**Mycobacterium tuberculosis enc (Type 1 encapsulin shell protein)**

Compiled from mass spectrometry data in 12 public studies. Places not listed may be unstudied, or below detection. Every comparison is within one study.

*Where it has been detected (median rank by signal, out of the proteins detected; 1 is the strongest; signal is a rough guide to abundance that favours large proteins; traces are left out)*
• cultured cells | #620 of 2000 (11 studies, middle half 330 to 790)

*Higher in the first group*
• acid stress pH 4.5 vs pH 6.5 [cell lysate of Mycobacterium tuberculosis clinical isolate S169 cultures]: 2.4× (n=3)
• acid stress pH 4.5 vs pH 6.5 [culture filtrate of Mycobacterium tuberculosis clinical isolate S169 cultures]: 2× (n=3)